# DG 20:1_22:2

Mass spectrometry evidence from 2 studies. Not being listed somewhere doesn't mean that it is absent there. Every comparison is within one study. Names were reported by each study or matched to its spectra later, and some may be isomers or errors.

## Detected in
liver (Mus musculus) [1 study]
liver tumor (Mus musculus) [1 study]

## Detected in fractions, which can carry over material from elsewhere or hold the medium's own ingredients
SH-SY5Y cells, endolysosomes (Homo sapiens) [1 study]